Title: LOC100788381 Peptidase M24 domain-containing protein, Glycine max

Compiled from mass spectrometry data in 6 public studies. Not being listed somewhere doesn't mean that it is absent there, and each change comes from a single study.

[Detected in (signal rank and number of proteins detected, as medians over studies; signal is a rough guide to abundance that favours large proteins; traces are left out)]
* seed; #360 of 3500 (1 study)
* leaf; #1400 of 7200 (1 study)
* miso (microbial community with Glycine max); #600 of 1200 (1 study)
* tofu; #700 of 1300 (1 study)
* alternative protein food; #1900 of 4300 (1 study)
* radicle; #1900 of 3100 (1 study)
* root; #2600 of 5500 (1 study)

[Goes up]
* flooding (2 days) vs non-flooded, in wild type, in roots including hypocotyl of 4-day-old soybean seedlings, cultivar Enrei: 1.8× (n=3)